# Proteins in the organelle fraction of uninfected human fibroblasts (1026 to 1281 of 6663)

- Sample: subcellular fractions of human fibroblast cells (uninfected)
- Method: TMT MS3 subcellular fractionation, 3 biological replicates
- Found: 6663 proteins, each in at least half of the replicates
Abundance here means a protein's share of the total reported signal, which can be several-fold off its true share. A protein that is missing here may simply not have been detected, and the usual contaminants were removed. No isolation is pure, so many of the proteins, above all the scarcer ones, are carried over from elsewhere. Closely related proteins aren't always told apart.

1026. MYBBP1A (Myb-binding protein 1A) [Q9BQG0]  230 ppm, annotated in: cytoplasm and nucleus
1027. MFN2 (Mitofusin-2) [O95140]  230 ppm, annotated in: mitochondrion
1028. DNAJA1 (DnaJ homolog subfamily A member 1) [P31689]  230 ppm, annotated in: membrane and cytoplasm
1029. YME1L1 (ATP-dependent zinc metalloprotease YME1L1) [Q96TA2]  230 ppm, annotated in: mitochondrion
1030. ATP5PO (ATP synthase peripheral stalk subunit OSCP, mitochondrial) [P48047]  230 ppm, annotated in: mitochondrion
1031. UGGT2 (UDP-glucose:glycoprotein glucosyltransferase 2) [Q9NYU1]  230 ppm, annotated in: endoplasmic reticulum
1032. HERC2 (E3 ubiquitin-protein ligase HERC2) [O95714]  230 ppm, annotated in: cytoplasm and cytoskeleton
1033. SLC12A4 (Solute carrier family 12 member 4) [Q9UP95]  230 ppm, annotated in: cell membrane
1034. MIOS (GATOR2 complex protein MIOS) [Q9NXC5]  230 ppm, annotated in: lysosome
1035. RAD50 (DNA repair protein RAD50) [Q92878]  230 ppm, annotated in: nucleus and chromosome
1036. AGO2 (Protein argonaute-2) [Q9UKV8]  230 ppm, annotated in: cytoplasm and p-body
1037. TAOK1 (Serine/threonine-protein kinase TAO1) [Q7L7X3]  230 ppm, annotated in: cytoplasm
1038. FRYL (Protein furry homolog-like) [O94915]  230 ppm
1039. HMOX2 (Heme oxygenase 2) [P30519]  230 ppm, annotated in: microsome membrane and endoplasmic reticulum
1040. SUCLG1 (Succinate--CoA ligase [ADP/GDP-forming] subunit alpha, mitochondrial) [P53597]  230 ppm, annotated in: mitochondrion
1041. TTF2 (Transcription termination factor 2) [Q9UNY4]  230 ppm, annotated in: cytoplasm and nucleus
1042. ATP6V1A (V-type proton ATPase catalytic subunit A) [P38606]  230 ppm, annotated in: cytoplasm and cytosol
1043. PDIA5 (Protein disulfide-isomerase A5) [Q14554]  230 ppm, annotated in: endoplasmic reticulum
1044. GREM1 (Gremlin-1) [O60565]  230 ppm, annotated in: secreted
1045. PIK3C2A (Phosphatidylinositol 4-phosphate 3-kinase C2 domain-containing subunit alpha) [O00443]  230 ppm, annotated in: cell membrane and cytoplasmic vesicle
1046. QSOX2 (Sulfhydryl oxidase 2) [Q6ZRP7]  230 ppm, annotated in: membrane and secreted
1047. RPS21 (Small ribosomal subunit protein eS21) [P63220]  230 ppm, annotated in: cytoplasm and cytosol
1048. TRAPPC11 (Trafficking protein particle complex subunit 11) [Q7Z392]  230 ppm, annotated in: Golgi
1049. PPP1R21 (Protein phosphatase 1 regulatory subunit 21) [Q6ZMI0]  230 ppm, annotated in: early endosome
1050. DPYSL2 (Dihydropyrimidinase-related protein 2) [Q16555]  230 ppm, annotated in: cytoplasm and cytosol
1051. SF3B2 (Splicing factor 3B subunit 2) [Q13435]  230 ppm, annotated in: nucleus
1052. MAP1S (Microtubule-associated protein 1S) [Q66K74]  230 ppm, annotated in: nucleus and cytoplasm
1053. CSE1L (Exportin-2) [P55060]  230 ppm, annotated in: cytoplasm and nucleus
1054. NDUFV2 (NADH dehydrogenase [ubiquinone] flavoprotein 2, mitochondrial) [P19404]  230 ppm, annotated in: mitochondrion
1055. WDFY1 (WD repeat and FYVE domain-containing protein 1) [Q8IWB7]  230 ppm, annotated in: early endosome
1056. INF2 (Inverted formin-2) [Q27J81]  230 ppm, annotated in: cytoplasm and perinuclear region
1057. CYFIP1 (Cytoplasmic FMR1-interacting protein 1) [Q7L576]  230 ppm, annotated in: cytoplasm and perinuclear region
1058. RHOA (Transforming protein RhoA) [P61586]  230 ppm, annotated in: cell membrane and cytoplasm
1059. NUP205 (Nuclear pore complex protein Nup205) [Q92621]  230 ppm, annotated in: nucleus and nuclear pore complex
1060. FAF2 (FAS-associated factor 2) [Q96CS3]  230 ppm, annotated in: cytoplasm and lipid droplet
1061. NDC80 (Kinetochore protein NDC80 homolog) [O14777]  230 ppm, annotated in: nucleus and chromosome
1062. NSUN2 (RNA cytosine C(5)-methyltransferase NSUN2) [Q08J23]  230 ppm, annotated in: nucleus and nucleolus
1063. CUL4B (Cullin-4B) [Q13620]  230 ppm, annotated in: cytoplasm and nucleus
1064. GMPS (GMP synthase [glutamine-hydrolyzing]) [P49915]  230 ppm, annotated in: cytoplasm and cytosol
1065. SNX18 (Sorting nexin-18) [Q96RF0]  230 ppm, annotated in: endomembrane system and endosome membrane
1066. PPP1CA (Serine/threonine-protein phosphatase PP1-alpha catalytic subunit) [P62136]  230 ppm, annotated in: cytoplasm and nucleus
1067. SWAP70 (Switch-associated protein 70) [Q9UH65]  230 ppm, annotated in: cytoplasm and cell membrane
1068. SPAG9 (C-Jun-amino-terminal kinase-interacting protein 4) [O60271]  230 ppm, annotated in: cytoplasm and perinuclear region
1069. CPT1A (Carnitine O-palmitoyltransferase 1, liver isoform) [P50416]  230 ppm, annotated in: mitochondrion
1070. DNAJC10 (DnaJ homolog subfamily C member 10) [Q8IXB1]  230 ppm, annotated in: endoplasmic reticulum
1071. NDUFA9 (NADH dehydrogenase [ubiquinone] 1 alpha subcomplex subunit 9, mitochondrial) [Q16795]  230 ppm, annotated in: mitochondrion
1072. CAPZB (F-actin-capping protein subunit beta) [P47756]  230 ppm, annotated in: cytoplasm and cytoskeleton
1073. GOLGA1 (Golgin subfamily A member 1) [Q92805]  230 ppm, annotated in: Golgi and cytoplasmic vesicle
1074. EPS15 (Epidermal growth factor receptor substrate 15) [P42566]  230 ppm, annotated in: cytoplasm and cell membrane
1075. RUVBL1 (RuvB-like 1) [Q9Y265]  230 ppm, annotated in: nucleus and nucleoplasm
1076. RACGAP1 (Rac GTPase-activating protein 1) [Q9H0H5]  220 ppm, annotated in: nucleus and cytoplasm
1077. NIPSNAP3A (Protein NipSnap homolog 3A) [Q9UFN0]  220 ppm, annotated in: cytoplasm and cytosol
1078. CARMIL1 (F-actin-uncapping protein LRRC16A) [Q5VZK9]  220 ppm, annotated in: cytoplasm and cytoskeleton
1079. ATP6V1C1 (V-type proton ATPase subunit C 1) [P21283]  220 ppm, annotated in: cytoplasmic vesicle and secretory vesicle
1080. PRRC2B (Protein PRRC2B) [Q5JSZ5]  220 ppm
1081. PYGB (Glycogen phosphorylase, brain form) [P11216]  220 ppm
1082. OCRL (Inositol polyphosphate 5-phosphatase OCRL) [Q01968]  220 ppm, annotated in: cytoplasmic vesicle and phagosome membrane
1083. UBXN4 (UBX domain-containing protein 4) [Q92575]  220 ppm, annotated in: endoplasmic reticulum and nucleus
1084. SH3PXD2A (SH3 and PX domain-containing protein 2A) [Q5TCZ1]  220 ppm, annotated in: cytoplasm and cell projection
1085. MAP7D3 (MAP7 domain-containing protein 3) [Q8IWC1]  220 ppm, annotated in: cytoplasm and cytoskeleton
1086. ANXA7 (Annexin A7) [P20073]  220 ppm
1087. MCU (Calcium uniporter protein, mitochondrial) [Q8NE86]  220 ppm, annotated in: mitochondrion
1088. DOCK11 (Dedicator of cytokinesis protein 11) [Q5JSL3]  220 ppm
1089. PLCB1 (1-phosphatidylinositol 4,5-bisphosphate phosphodiesterase beta-1) [Q9NQ66]  220 ppm, annotated in: nucleus and cytoplasm
1090. STIM1 (Stromal interaction molecule 1) [Q13586]  220 ppm, annotated in: cell membrane and endoplasmic reticulum
1091. VAMP7 (Vesicle-associated membrane protein 7) [P51809]  220 ppm, annotated in: cytoplasmic vesicle and secretory vesicle membrane
1092. EHD3 (EH domain-containing protein 3) [Q9NZN3]  220 ppm, annotated in: recycling endosome membrane and cell membrane
1093. DDX46 (Probable ATP-dependent RNA helicase DDX46) [Q7L014]  220 ppm, annotated in: nucleus and cajal body
1094. ARHGAP18 (Rho GTPase-activating protein 18) [Q8N392]  220 ppm, annotated in: cytoplasm
1095. ATP12A (Potassium-transporting ATPase alpha chain 2) [P54707]  220 ppm, annotated in: apical cell membrane
1096. EIF3J (Eukaryotic translation initiation factor 3 subunit J) [O75822]  220 ppm, annotated in: cytoplasm
1097. MICAL3 ([F-actin]-monooxygenase MICAL3) [Q7RTP6]  220 ppm, annotated in: cytoplasm and cell cortex
1098. LRRC47 (Leucine-rich repeat-containing protein 47) [Q8N1G4]  220 ppm
1099. ME2 (NAD-dependent malic enzyme, mitochondrial) [P23368]  220 ppm, annotated in: mitochondrion
1100. RAB12 (Ras-related protein Rab-12) [Q6IQ22]  220 ppm, annotated in: recycling endosome membrane and lysosome
1101. EML4 (Echinoderm microtubule-associated protein-like 4) [Q9HC35]  220 ppm, annotated in: cytoplasm and cytoskeleton
1102. ITGA4 (Integrin alpha-4) [P13612]  220 ppm, annotated in: membrane
1103. MCAM (Cell surface glycoprotein MUC18) [P43121]  220 ppm, annotated in: membrane
1104. YES1 (Tyrosine-protein kinase Yes) [P07947]  220 ppm, annotated in: cell membrane and cytoplasm
1105. OS9 (Protein OS-9) [Q13438]  220 ppm, annotated in: endoplasmic reticulum
1106. PYCR2 (Pyrroline-5-carboxylate reductase 2) [Q96C36]  220 ppm, annotated in: cytoplasm and mitochondrion
1107. CUX1 (Homeobox protein cut-like 1) [P39880]  220 ppm, annotated in: nucleus
1108. SCYL2 (SCY1-like protein 2) [Q6P3W7]  220 ppm, annotated in: cytoplasmic vesicle and clathrin-coated vesicle
1109. ZNF598 (E3 ubiquitin-protein ligase ZNF598) [Q86UK7]  220 ppm, annotated in: cytoplasm and cytosol
1110. GNA11 (Guanine nucleotide-binding protein subunit alpha-11) [P29992]  220 ppm, annotated in: cell membrane and cytoplasm
1111. ARHGEF12 (Rho guanine nucleotide exchange factor 12) [Q9NZN5]  220 ppm, annotated in: cytoplasm and membrane
1112. EHBP1L1 (EH domain-binding protein 1-like protein 1) [Q8N3D4]  220 ppm, annotated in: endosome
1113. CDK5RAP2 (CDK5 regulatory subunit-associated protein 2) [Q96SN8]  220 ppm, annotated in: cytoplasm and cytoskeleton
1114. POLR2A (DNA-directed RNA polymerase II subunit RPB1) [P24928]  220 ppm, annotated in: nucleus and cytoplasm
1115. NUP93 (Nuclear pore complex protein Nup93) [Q8N1F7]  220 ppm, annotated in: nucleus and nuclear pore complex
1116. GARS1 (Glycine--tRNA ligase) [P41250]  220 ppm, annotated in: cytoplasm and cell projection
1117. EFL1 (Elongation factor-like GTPase 1) [Q7Z2Z2]  220 ppm
1118. MICAL2 ([F-actin]-monooxygenase MICAL2) [O94851]  220 ppm, annotated in: nucleus and cytoplasm
1119. CCDC88A (Girdin) [Q3V6T2]  220 ppm, annotated in: cell membrane and cytoplasm
1120. GALNT7 (N-acetylgalactosaminyltransferase 7) [Q86SF2]  220 ppm, annotated in: Golgi
1121. SNAP23 (Synaptosomal-associated protein 23) [O00161]  220 ppm, annotated in: cell membrane and synapse
1122. HEATR1 (HEAT repeat-containing protein 1) [Q9H583]  220 ppm, annotated in: nucleus and nucleolus
1123. ITPR2 (Inositol 1,4,5-trisphosphate-gated calcium channel ITPR2) [Q14571]  220 ppm, annotated in: endoplasmic reticulum and cytoplasmic vesicle
1124. NMT2 (Glycylpeptide N-tetradecanoyltransferase 2) [O60551]  220 ppm, annotated in: cytoplasm and membrane
1125. YBX3 (Y-box-binding protein 3) [P16989]  220 ppm, annotated in: cytoplasm and nucleus
1126. VPS50 (Syndetin) [Q96JG6]  220 ppm, annotated in: recycling endosome and membrane
1127. MAP2K2 (Dual specificity mitogen-activated protein kinase kinase 2) [P36507]  220 ppm, annotated in: cytoplasm and membrane
1128. SEPTIN10 (Septin-10) [Q9P0V9]  220 ppm, annotated in: cytoplasm and cytoskeleton
1129. EIF2B3 (Translation initiation factor eIF2B subunit gamma) [Q9NR50]  220 ppm, annotated in: cytoplasm and cytosol
1130. SLC12A6 (Solute carrier family 12 member 6) [Q9UHW9]  220 ppm, annotated in: cell membrane and basolateral cell membrane
1131. ATP5PF (ATP synthase peripheral stalk subunit F6, mitochondrial) [P18859]  220 ppm, annotated in: mitochondrion
1132. SNX27 (Sorting nexin-27) [Q96L92]  220 ppm, annotated in: early endosome membrane and cytoplasm
1133. ARPC1B (Actin-related protein 2/3 complex subunit 1B) [O15143]  220 ppm, annotated in: cytoplasm and cytoskeleton
1134. ANKFY1 (Rabankyrin-5) [Q9P2R3]  220 ppm, annotated in: cytoplasm and endosome membrane
1135. CTSC (Dipeptidyl peptidase 1) [P53634]  220 ppm, annotated in: lysosome
1136. SCYL1 (N-terminal kinase-like protein) [Q96KG9]  220 ppm, annotated in: cytoplasm and cytoskeleton
1137. FADS2 (Acyl-CoA 6-desaturase) [O95864]  220 ppm, annotated in: endoplasmic reticulum
1138. NCEH1 (Neutral cholesterol ester hydrolase 1) [Q6PIU2]  220 ppm, annotated in: cell membrane and microsome
1139. GULP1 (PTB domain-containing engulfment adapter protein 1) [Q9UBP9]  220 ppm, annotated in: cytoplasm
1140. RTN3 (Reticulon-3) [O95197]  220 ppm, annotated in: endoplasmic reticulum and Golgi
1141. NPC2 (NPC intracellular cholesterol transporter 2) [P61916]  220 ppm, annotated in: secreted and endoplasmic reticulum
1142. DNAJB12 (DnaJ homolog subfamily B member 12) [Q9NXW2]  220 ppm, annotated in: endoplasmic reticulum and nucleus
1143. G6PD (Glucose-6-phosphate 1-dehydrogenase) [P11413]  220 ppm, annotated in: cytoplasm and cytosol
1144. PI4KA (Phosphatidylinositol 4-kinase alpha) [P42356]  220 ppm, annotated in: cytoplasm and cell membrane
1145. GALNT5 (Polypeptide N-acetylgalactosaminyltransferase 5) [Q7Z7M9]  210 ppm, annotated in: Golgi
1146. PMPCA (Mitochondrial-processing peptidase subunit alpha) [Q10713]  210 ppm, annotated in: mitochondrion
1147. SPAG5 (Sperm-associated antigen 5) [Q96R06]  210 ppm, annotated in: cytoplasm and cytoskeleton
1148. COX4I1 (Cytochrome c oxidase subunit 4 isoform 1, mitochondrial) [P13073]  210 ppm, annotated in: mitochondrion
1149. SCRIB (Protein scribble homolog) [Q14160]  210 ppm, annotated in: cell membrane and cell junction
1150. MAGED2 (Melanoma-associated antigen D2) [Q9UNF1]  210 ppm
1151. P3H2 (Prolyl 3-hydroxylase 2) [Q8IVL5]  210 ppm, annotated in: endoplasmic reticulum and sarcoplasmic reticulum
1152. NUP98 (Nuclear pore complex protein Nup98-Nup96) [P52948]  210 ppm, annotated in: nucleus and nuclear pore complex
1153. DNM3 (Dynamin-3) [Q9UQ16]  210 ppm, annotated in: cytoplasm and cytoskeleton
1154. MBNL1 (Muscleblind-like protein 1) [Q9NR56]  210 ppm, annotated in: nucleus and cytoplasm
1155. PTBP1 (Polypyrimidine tract-binding protein 1) [P26599]  210 ppm, annotated in: nucleus
1156. BAZ1B (Tyrosine-protein kinase BAZ1B) [Q9UIG0]  210 ppm, annotated in: nucleus
1157. PSMD13 (26S proteasome non-ATPase regulatory subunit 13) [Q9UNM6]  210 ppm
1158. ACTR1A (Alpha-centractin) [P61163]  210 ppm, annotated in: cytoplasm and cytoskeleton
1159. STT3B (Dolichyl-diphosphooligosaccharide--protein glycosyltransferase subunit STT3B) [Q8TCJ2]  210 ppm, annotated in: endoplasmic reticulum
1160. HERC4 (Probable E3 ubiquitin-protein ligase HERC4) [Q5GLZ8]  210 ppm, annotated in: cytoplasm and cytosol
1161. HTRA1 (Serine protease HTRA1) [Q92743]  210 ppm, annotated in: cell membrane and secreted
1162. ARHGAP17 (Rho GTPase-activating protein 17) [Q68EM7]  210 ppm, annotated in: membrane and cytoplasm
1163. TRAPPC8 (Trafficking protein particle complex subunit 8) [Q9Y2L5]  210 ppm, annotated in: Golgi
1164. TBC1D10B (TBC1 domain family member 10B) [Q4KMP7]  210 ppm, annotated in: cytoplasm and cell membrane
1165. MRPS5 (Small ribosomal subunit protein uS5m) [P82675]  210 ppm, annotated in: mitochondrion
1166. VWA8 (von Willebrand factor A domain-containing protein 8) [A3KMH1]  210 ppm, annotated in: mitochondrion and peroxisome
1167. USP8 (Ubiquitin carboxyl-terminal hydrolase 8) [P40818]  210 ppm, annotated in: cytoplasm and nucleus
1168. AHNAK2 (Protein AHNAK2) [Q8IVF2]  210 ppm, annotated in: nucleus
1169. LACTB (Serine beta-lactamase-like protein LACTB, mitochondrial) [P83111]  210 ppm, annotated in: mitochondrion
1170. NEK7 (Serine/threonine-protein kinase Nek7) [Q8TDX7]  210 ppm, annotated in: nucleus and cytoplasm
1171. RPS20 (Small ribosomal subunit protein uS10) [P60866]  210 ppm, annotated in: cytoplasm
1172. CHD4 (Chromodomain-helicase-DNA-binding protein 4) [Q14839]  210 ppm, annotated in: nucleus and cytoplasm
1173. CLCC1 (Chloride channel CLIC-like protein 1) [Q96S66]  210 ppm, annotated in: endoplasmic reticulum
1174. OSBP (Oxysterol-binding protein 1) [P22059]  210 ppm, annotated in: cytoplasm and cytosol
1175. TOR1AIP2 (Torsin-1A-interacting protein 2) [Q8NFQ8]  210 ppm, annotated in: endoplasmic reticulum and nucleus
1176. CEMIP (Cell migration-inducing and hyaluronan-binding protein) [Q8WUJ3]  210 ppm, annotated in: nucleus and cytoplasm
1177. DNAJC11 (DnaJ homolog subfamily C member 11) [Q9NVH1]  210 ppm, annotated in: mitochondrion
1178. PCOLCE (Procollagen C-endopeptidase enhancer 1) [Q15113]  210 ppm, annotated in: secreted
1179. GAK (Cyclin-G-associated kinase) [O14976]  210 ppm, annotated in: cytoplasm and perinuclear region
1180. PLAU (Urokinase-type plasminogen activator) [P00749]  210 ppm, annotated in: secreted
1181. DHX15 (ATP-dependent RNA helicase DHX15) [O43143]  210 ppm, annotated in: nucleus and nucleolus
1182. ARHGAP1 (Rho GTPase-activating protein 1) [Q07960]  210 ppm, annotated in: cytoplasm
1183. CEP290 (Centrosomal protein of 290 kDa) [O15078]  210 ppm, annotated in: cytoplasm and cytoskeleton
1184. LRRC8C (Volume-regulated anion channel subunit LRRC8C) [Q8TDW0]  210 ppm, annotated in: cell membrane and endoplasmic reticulum
1185. MRPL44 (Large ribosomal subunit protein mL44) [Q9H9J2]  210 ppm, annotated in: mitochondrion
1186. ADD3 (Gamma-adducin) [Q9UEY8]  210 ppm, annotated in: cytoplasm and cytoskeleton
1187. NSDHL (Sterol-4-alpha-carboxylate 3-dehydrogenase, decarboxylating) [Q15738]  210 ppm, annotated in: endoplasmic reticulum and lipid droplet
1188. NF2 (Merlin) [P35240]  210 ppm, annotated in: cell projection and filopodium membrane
1189. STAU2 (Double-stranded RNA-binding protein Staufen homolog 2) [Q9NUL3]  210 ppm, annotated in: cytoplasm and nucleus
1190. PYCR1 (Pyrroline-5-carboxylate reductase 1, mitochondrial) [P32322]  210 ppm, annotated in: mitochondrion
1191. MDN1 (Midasin) [Q9NU22]  210 ppm, annotated in: nucleus and nucleolus
1192. ERAP2 (Endoplasmic reticulum aminopeptidase 2) [Q6P179]  210 ppm, annotated in: endoplasmic reticulum
1193. MICU1 (Calcium uptake protein 1, mitochondrial) [Q9BPX6]  210 ppm, annotated in: mitochondrion
1194. EDF1 (Endothelial differentiation-related factor 1) [O60869]  210 ppm, annotated in: cytoplasm and nucleus
1195. SNX3 (Sorting nexin-3) [O60493]  210 ppm, annotated in: early endosome and cytoplasmic vesicle
1196. PAK2 (Serine/threonine-protein kinase PAK 2) [Q13177]  210 ppm, annotated in: cytoplasm and nucleus
1197. GOSR2 (Golgi SNAP receptor complex member 2) [O14653]  210 ppm, annotated in: Golgi and endoplasmic reticulum
1198. PRDX5 (Peroxiredoxin-5, mitochondrial) [P30044]  210 ppm, annotated in: mitochondrion and cytoplasm
1199. STX5 (Syntaxin-5) [Q13190]  210 ppm, annotated in: endoplasmic reticulum and Golgi
1200. SPART (Spartin) [Q8N0X7]  210 ppm, annotated in: cytoplasm and midbody
1201. TRIP12 (E3 ubiquitin-protein ligase TRIP12) [Q14669]  210 ppm, annotated in: nucleus and nucleoplasm
1202. SUPT6H (Transcription elongation factor SPT6) [Q7KZ85]  210 ppm, annotated in: nucleus
1203. NCAPG (Condensin complex subunit 3) [Q9BPX3]  200 ppm, annotated in: nucleus and cytoplasm
1204. HNRNPUL2 (Heterogeneous nuclear ribonucleoprotein U-like protein 2) [Q1KMD3]  200 ppm, annotated in: nucleus
1205. SEC16A (Protein transport protein Sec16A) [O15027]  200 ppm, annotated in: endoplasmic reticulum and Golgi
1206. HIBADH (3-hydroxyisobutyrate dehydrogenase, mitochondrial) [P31937]  200 ppm, annotated in: mitochondrion
1207. IDH3B (Isocitrate dehydrogenase [NAD] subunit beta, mitochondrial) [O43837]  200 ppm, annotated in: mitochondrion
1208. CLPB (Mitochondrial disaggregase) [Q9H078]  200 ppm, annotated in: mitochondrion
1209. SMTN (Smoothelin) [P53814]  200 ppm, annotated in: cytoplasm and cytoskeleton
1210. GOLPH3 (Golgi phosphoprotein 3) [Q9H4A6]  200 ppm, annotated in: Golgi and mitochondrion
1211. ARFGEF1 (Brefeldin A-inhibited guanine nucleotide-exchange protein 1) [Q9Y6D6]  200 ppm, annotated in: cytoplasm and perinuclear region
1212. MRPL15 (Large ribosomal subunit protein uL15m) [Q9P015]  200 ppm, annotated in: mitochondrion
1213. MYO1E (Unconventional myosin-Ie) [Q12965]  200 ppm, annotated in: cytoplasm and cytoskeleton
1214. PMPCB (Mitochondrial-processing peptidase subunit beta) [O75439]  200 ppm, annotated in: mitochondrion
1215. SLC25A1 (Tricarboxylate transport protein, mitochondrial) [P53007]  200 ppm, annotated in: mitochondrion
1216. TM9SF2 (Transmembrane 9 superfamily member 2) [Q99805]  200 ppm, annotated in: endosome membrane and Golgi
1217. PCBP1 (Poly(rC)-binding protein 1) [Q15365]  200 ppm, annotated in: nucleus and cytoplasm
1218. NIBAN1 (Protein Niban 1) [Q9BZQ8]  200 ppm, annotated in: cytoplasm and membrane
1219. NUDC (Nuclear migration protein nudC) [Q9Y266]  200 ppm, annotated in: cytoplasm and cytoskeleton
1220. CNOT10 (CCR4-NOT transcription complex subunit 10) [Q9H9A5]  200 ppm, annotated in: cytoplasm and nucleus
1221. FUBP1 (Far upstream element-binding protein 1) [Q96AE4]  200 ppm, annotated in: nucleus
1222. POFUT1 (GDP-fucose protein O-fucosyltransferase 1) [Q9H488]  200 ppm, annotated in: endoplasmic reticulum
1223. RPAP3 (RNA polymerase II-associated protein 3) [Q9H6T3]  200 ppm
1224. SFXN1 (Sideroflexin-1) [Q9H9B4]  200 ppm, annotated in: mitochondrion
1225. TXNDC12 (Thioredoxin domain-containing protein 12) [O95881]  200 ppm, annotated in: endoplasmic reticulum
1226. ACIN1 (Apoptotic chromatin condensation inducer in the nucleus) [Q9UKV3]  200 ppm, annotated in: nucleus and nucleoplasm
1227. ATP11C (Phospholipid-transporting ATPase IG) [Q8NB49]  200 ppm, annotated in: cell membrane and endoplasmic reticulum
1228. FHL2 (Four and a half LIM domains protein 2) [Q14192]  200 ppm, annotated in: cytoplasm and nucleus
1229. BICD2 (Protein bicaudal D homolog 2) [Q8TD16]  200 ppm, annotated in: Golgi and cytoplasm
1230. NEDD1 (Protein NEDD1) [Q8NHV4]  200 ppm, annotated in: cytoplasm and cytoskeleton
1231. PLK1 (Serine/threonine-protein kinase PLK1) [P53350]  200 ppm, annotated in: nucleus and chromosome
1232. SPARC (SPARC) [P09486]  200 ppm, annotated in: secreted and extracellular space
1233. PSMA1 (Proteasome subunit alpha type-1) [P25786]  200 ppm, annotated in: cytoplasm and nucleus
1234. SLC38A10 (Solute carrier family 38 member 10) [Q9HBR0]  200 ppm, annotated in: membrane
1235. AP1M1 (AP-1 complex subunit mu-1) [Q9BXS5]  200 ppm, annotated in: Golgi and cytoplasmic vesicle
1236. DYNC1I2 (Cytoplasmic dynein 1 intermediate chain 2) [Q13409]  200 ppm, annotated in: cytoplasm and cytoskeleton
1237. ADD1 (Alpha-adducin) [P35611]  200 ppm, annotated in: cytoplasm and cytoskeleton
1238. MXRA8 (Matrix remodeling-associated protein 8) [Q9BRK3]  200 ppm, annotated in: cell membrane and cell junction
1239. HELZ2 (3'-5' exoribonuclease HELZ2) [Q9BYK8]  200 ppm, annotated in: cytoplasm
1240. TNS3 (Tensin-3) [Q68CZ2]  200 ppm, annotated in: cell junction and focal adhesion
1241. ELAC2 (Zinc phosphodiesterase ELAC protein 2) [Q9BQ52]  200 ppm, annotated in: mitochondrion and nucleus
1242. GDI2 (Rab GDP dissociation inhibitor beta) [P50395]  200 ppm, annotated in: cytoplasm and membrane
1243. PALLD (Palladin) [Q8WX93]  200 ppm, annotated in: cytoplasm and cytoskeleton
1244. SUPT16H (FACT complex subunit SPT16) [Q9Y5B9]  200 ppm, annotated in: nucleus and chromosome
1245. CHCHD3 (MICOS complex subunit MIC19) [Q9NX63]  200 ppm, annotated in: mitochondrion and cytoplasm
1246. DCTN2 (Dynactin subunit 2) [Q13561]  200 ppm, annotated in: cytoplasm and cytoskeleton
1247. CCDC124 (Coiled-coil domain-containing protein 124) [Q96CT7]  200 ppm, annotated in: cytoplasm and cytoskeleton
1248. RPL27A (Large ribosomal subunit protein uL15) [P46776]  200 ppm, annotated in: cytoplasm
1249. SNX2 (Sorting nexin-2) [O60749]  200 ppm, annotated in: early endosome membrane and cell projection
1250. UQCRFS1P1 (Putative cytochrome b-c1 complex subunit Rieske-like protein 1) [P0C7P4]  200 ppm, annotated in: membrane
1251. LRCH3 (DISP complex protein LRCH3) [Q96II8]  200 ppm, annotated in: cytoplasm
1252. YTHDF2 (YTH domain-containing family protein 2) [Q9Y5A9]  200 ppm, annotated in: cytoplasm and cytosol
1253. MCM5 (DNA replication licensing factor MCM5) [P33992]  200 ppm, annotated in: nucleus and chromosome
1254. MTMR6 (Phosphatidylinositol-3,5-bisphosphate 3-phosphatase MTMR6) [Q9Y217]  200 ppm, annotated in: cytoplasm and endoplasmic reticulum
1255. CAT (Catalase) [P04040]  200 ppm, annotated in: peroxisome
1256. CORO1B (Coronin-1B) [Q9BR76]  200 ppm, annotated in: cytoplasm and cytoskeleton
1257. COL11A1 (Collagen alpha-1(XI) chain) [P12107]  200 ppm, annotated in: secreted and extracellular space
1258. PC (Pyruvate carboxylase, mitochondrial) [P11498]  200 ppm, annotated in: mitochondrion
1259. ITSN2 (Intersectin-2) [Q9NZM3]  200 ppm, annotated in: cytoplasm
1260. APPL2 (DCC-interacting protein 13-beta) [Q8NEU8]  200 ppm, annotated in: early endosome membrane and nucleus
1261. LAMTOR1 (Ragulator complex protein LAMTOR1) [Q6IAA8]  200 ppm, annotated in: lysosome and late endosome membrane
1262. SFXN3 (Sideroflexin-3) [Q9BWM7]  200 ppm, annotated in: mitochondrion
1263. TMEM87A (Transmembrane protein 87A) [Q8NBN3]  200 ppm, annotated in: cell membrane and Golgi
1264. SAMD9 (Sterile alpha motif domain-containing protein 9) [Q5K651]  200 ppm, annotated in: cytoplasm
1265. NCLN (BOS complex subunit NCLN) [Q969V3]  200 ppm, annotated in: endoplasmic reticulum
1266. PSMC4 (26S proteasome regulatory subunit 6B) [P43686]  200 ppm, annotated in: cytoplasm and nucleus
1267. GOLM2 (Protein GOLM2) [Q6P4E1]  200 ppm, annotated in: membrane
1268. LYN (Tyrosine-protein kinase Lyn) [P07948]  200 ppm, annotated in: cell membrane and nucleus
1269. STRAP (Serine-threonine kinase receptor-associated protein) [Q9Y3F4]  200 ppm, annotated in: cytoplasm and nucleus
1270. GNB2 (Guanine nucleotide-binding protein G(I)/G(S)/G(T) subunit beta-2) [P62879]  200 ppm, annotated in: cytoplasm and perinuclear region
1271. SGPL1 (Sphingosine-1-phosphate lyase 1) [O95470]  200 ppm, annotated in: endoplasmic reticulum
1272. LSG1 (Large subunit GTPase 1 homolog) [Q9H089]  200 ppm, annotated in: cytoplasm and endoplasmic reticulum
1273. TICAM2 (TIR domain-containing adapter molecule 2) [Q86XR7]  200 ppm, annotated in: cytoplasm and Golgi
1274. COL18A1 (Collagen alpha-1(XVIII) chain) [P39060]  200 ppm, annotated in: secreted and extracellular space
1275. MYPN (Myopalladin) [Q86TC9]  200 ppm, annotated in: cytoplasm and nucleus
1276. ELAVL1 (ELAV-like protein 1) [Q15717]  200 ppm, annotated in: cytoplasm and nucleus
1277. HNRNPD (Heterogeneous nuclear ribonucleoprotein D0) [Q14103]  190 ppm, annotated in: nucleus and cytoplasm
1278. IVD (Isovaleryl-CoA dehydrogenase, mitochondrial) [P26440]  190 ppm, annotated in: mitochondrion
1279. PAFAH1B1 (Platelet-activating factor acetylhydrolase IB subunit beta) [P43034]  190 ppm, annotated in: cytoplasm and cytoskeleton
1280. CUL3 (Cullin-3) [Q13618]  190 ppm, annotated in: nucleus and Golgi
1281. GALNT6 (Polypeptide N-acetylgalactosaminyltransferase 6) [Q8NCL4]  190 ppm, annotated in: Golgi